**Intraflagellar transport-associated protein (Iftap), Mus musculus [Q9CQI4]**

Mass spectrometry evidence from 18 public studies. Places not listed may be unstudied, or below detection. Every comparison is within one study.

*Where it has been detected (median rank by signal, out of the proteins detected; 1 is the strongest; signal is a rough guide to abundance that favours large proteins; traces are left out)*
round spermatids [no. 1300 of 6100 (2 studies, 1200 to 1300)]
mini-oocytes [no. 3000 of 6000 (1 study)]
testis [no. 3300 of 7200 (5 studies, 1900 to 6600)]
spermatocytes [no. 4100 of 7000 (1 study)]
retina [no. 5100 of 7700 (1 study)]

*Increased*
zygotene vs leptotene spermatocytes [sorted male germ cells from mouse testis]: 1.7-fold (n=3)

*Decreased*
NMDA-induced chemical LTD vs untreated [primary cortical neurons cultured from E16.5 C57BL/6 mouse embryos]: 1.3-fold (n=4)
6-AN/Cys@ZIF-8 (24 h) vs untreated [mouse Hepa1-6 hepatoma cells]: 1.5-fold (n=4)
low arginine vs normal arginine medium, both with GCN2iB [mouse MBEC4 brain microvascular endothelial cells]: 1.5-fold (n=3)
24 h 2D culture of primary hepatocytes vs whole liver [primary hepatocytes isolated from liver of adult male C57BL/6NTac mice and 2D-cultured vs liver of adult male C57BL/6NTac mice]: quantified only in Liver (n=8)
human aromatase overexpression (AROM+) vs wild type [testis of 11-month-old male mice]: 2.7-fold (n=3)
NHWD870 (4 mg/kg, 3 weeks) vs untreated [testis of six-week-old male C57 mice]: 1.5-fold (n=3)

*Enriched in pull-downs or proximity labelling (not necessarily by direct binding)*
IFT140 pull-down vs GFP control pull-down, in wild-type embryos [immunoprecipitates from E11.5 mouse embryos]: quantified only in WT IFT140 IP (n=6)
IFT140 pull-down vs GFP control pull-down, in Wdr35 knockout embryos [immunoprecipitates from E11.5 mouse embryos]: quantified only in KO IFT140 IP (n=6)

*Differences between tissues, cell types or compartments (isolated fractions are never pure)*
kidney vs liver, ZT4 [Mus musculus nuclear extract]: quantified only in Kidney ZT4 (n=3)

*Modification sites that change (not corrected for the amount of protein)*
S235 phosphorylation (Q9CQI4): antimycin A vs untreated, both insulin-stimulated [mouse 3T3-L1 adipocytes differentiated in culture]: 7.5-fold higher (n=4)
S235 phosphorylation (Q9CQI4): antimycin A vs untreated, both unstimulated [mouse 3T3-L1 adipocytes differentiated in culture]: 9.6-fold higher (n=4)
S235 phosphorylation (Q9CQI4): enalapril and metoprolol vs saline, in sham-operated mice [left ventricle tissue of adult mice]: 3-fold lower (n=6)